Lipids in the caecum of mice colonized with Bacteroides thetaiotaomicron

Germ-free C57BL/6 mice were colonized by gavage with wild-type Bacteroides thetaiotaomicron (strain VPI-5482), and caecal samples were extracted with isopropanol and profiled by reversed-phase LC-MS in positive ion mode. Unlike most bacteria, Bacteroides make sphingolipids, including ceramide phosphoethanolamine and ceramide phosphoinositol built on iso-branched, odd-chain sphingoid bases. The extracts therefore contain both host and bacterial lipids.

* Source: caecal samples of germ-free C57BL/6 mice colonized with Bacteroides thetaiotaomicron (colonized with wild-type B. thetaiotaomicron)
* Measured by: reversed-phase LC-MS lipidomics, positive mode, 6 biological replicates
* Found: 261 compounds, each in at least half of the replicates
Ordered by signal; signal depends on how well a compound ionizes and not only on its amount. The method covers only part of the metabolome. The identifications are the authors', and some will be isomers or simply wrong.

* PC 34:2
* PC 34:1
* PC 36:2
* PE P-42:2
* PE 30:0
* PE 31:0
* Cer 34:0;O2
* DG 36:4
* PC 36:1
* PE 33:2
* PE-Cer 35
* PC 36:3
* DG 36:3
* SM 34:0;O2
* PE 29:0
* PI-Cer 35
* PE-Cer 34
* TG 54:6
* CE 20:2
* DG 34:2
* TG 54:5
* PC 38:4
* Cer 35:0;O2
* PC 32:0
* TG 52:4
* PI-Cer 34
* TG 52:3
* LPC 18:0
* LPC 16:0
* PE P-42:3
* PE 33:3
* TG 54:4
* DG 36:2
* PC 36:4
* Sphinganine iso-C17
* CE 22:3
* DG 34:1
* CE 18:2
* PI-Cer 36
* TG 52:2
* TG 54:3
* TG 50:2
* Cholest-4-en-3-one
* PC P-34:1
* TG 50:1
* CE 20:3
* CE 19:2
* Cer 36:0;O2
* Sphinganine iso-C16
* Cer 18:1;O2/16:0
* PE-Cer 33
* CE 20:1
* PE 33:1
* TG 54:7
* Cer 33:0;O2
* PE P-33:3
* PC 35:2
* PE 36:2
* PE 34:1
* PC 30:0
* PC 35:1
* PC 34:0
* MG 18:1
* CE 18:1
* TG 52:5
* CE 19:1
* Cer 18:1;O2/17:1
* PE 36:1
* LPC 17:0
* PC 33:1
* DG 34:3
* DG 36:1
* PE 38:4
* Sphinganine iso-C18
* TG 54:2
* LPC 18:1
* DG 30:0
* TG 48:0
* TG 48:1
* PE 32:0
* SM 42:1;O2
* TG 52:1
* TG 50:0
* SM 18:1;O2/15:0
* TG 50:3
* PC 38:2
* DG 31:0
* Cholesterol
* PC 32:2
* MG 16:0
* DG 32:0
* 1-Deoxysphinganine iso-C17
* CE 18:0
* 3-Ketosphinganine iso-C17
* TG 48:2
* LPE 16:0
* LPE 15:0
* MG 18:0
* CE 18:3
* PE 36:3
* SM 42:0;O2
* PC P-36:1
* Sphinganine iso-C19
* PE 35:2
* PC 31:0
* Cer 18:1;O2/24:0
* DG 38:3
* DG 32:2
* DG 31:2
* SM 18:1;O2/22:0
* DG 36:0
* MG 15:0
* DG 34:0
* PE P-29:0
* DG 32:1
* TG 46:0
* CE 22:1
* DG 38:2
* TG 50:4
* TG 46:1
* TG 56:4
* SM 36:0;O2
* DG 30:2
* TG 56:5
* SM 18:1;O2/14:0
* LPE 18:2
* PC 29:0
* Cer 18:1;O2/19:1
* Cer 18:1;O2/18:0
* TG 48:3
* PC 40:1
* Cer 32:0;O2
* SM 18:1;O2/19:2
* Cer 18:1;O2/24:1
* PC P-34:0
* PE 38:3
* TG 49:1
* TG 56:3
* PC 38:1
* Sphingosine
* PE-Cer 32
* SM 18:1;O2/24:2
* TG 47:1
* Deoxyketosphingosine iso-C17
* TG 52:6
* Cer 18:1;O2/16:1
* CE 16:0
* DG 38:6
* TG 47:0
* PE 33:0
* PC 37:3
* Cer 18:1;O2/18:1
* SM 18:1;O2/20:0
* 1-Deoxysphinganine iso-C18
* TG 51:2
* Cer 18:1;O2/19:0
* TG 54:1
* TG 52:0
* DG 40:2
* DG 38:1
* Cer 18:1;O2/17:2
* PC 36:0
* Cer 18:1;O2/23:0
* 1-Deoxysphinganine iso-C16
* DG 35:2
* Cer 18:1;O2/15:1
* Cer 18:1;O2/15:0
* TG 44:0
* TG 46:2
* CE 16:1
* PE 39:1
* CE 17:0
* TG 45:0
* Cer 18:1;O2/22:0
* TG 51:3
* DG 33:1
* PC 31:1
* TG 47:2
* PE 35:1
* TG 53:2
* TG 56:2
* DG 38:5
* TG 44:1
* TG 53:4
* TG 53:3
* Cer 18:1;O2/22:2
* TG 51:1
* TG 54:0
* TG 49:0
* Cer 18:1;O2/20:0
* DG 38:4
* TG 45:1
* DG 40:6
* LPE 18:0
* TG 42:0
* PE 42:1
* Sphinganine iso-C15
* LPC 22:6
* LPE 18:1
* TG 43:0
* MG 16:1
* DG 35:1
* TG 49:3
* Sphinganine iso-C14
* TG 58:10
* DG 40:1
* PE 38:1
* TG 58:4
* Cer 18:1;O2/17:0
* LPC 15:0
* TG 58:3
* MG 22:0
* Cer 18:1;O2/20:2
* PC 30:1
* Cer 18:1;O2/24:2
* TG 53:5
* PC 28:0
* Cer 18:1;O2/14:0
* MG 14:0
* 3-Ketosphinganine iso-C16
* PE 38:2
* TG 51:5
* CE 17:1
* SM with a 20:4 acyl chain
* DG 35:3
* SM 18:1;O2/22:1
* TG 58:2
* LPC 14:0
* LPE 20:4
* TG 51:0
* DG 37:2
* LPE 14:0
* DG 32:3
* LPE 17:0
* MG 17:0
* Cer 37:0;O2
* PE 37:1
* DG 39:0
* TG 53:1
* DG 33:2
* TG 55:4
* TG 45:2
* Cer 18:1;O2/21:0
* TG 55:3 [found in 4 of 6]
* LPE P-16:0
* TG 46:3
* 3-Ketosphinganine iso-C18
* TG 55:2
* TG 54:9 [found in 5 of 6]
* LPE 22:6
* Cer 18:1;O2/22:1
* PE 37:2
* Cer 18:1;O2/23:1
* PE P-42:5
* TG 48:4
* MG 22:1
* PE P-34:1 [found in 5 of 6]
* DG 37:1 [found in 5 of 6]
* MG 20:5
* PE 43:1 [found in 5 of 6]
* DG 39:4 [found in 4 of 6]

Besides the host phosphatidylcholines at the top, bacterial lipids rank high: odd-chain phosphatidylethanolamines such as PE 30:0 and PE 31:0, saturated dihydroceramides like Cer 34:0;O2, PE-ceramides and PI-ceramides, and iso-branched sphinganines. Whether a given species comes from the host or the bacterium cannot always be told from the annotation alone, and many are assigned only at class and sum-composition level.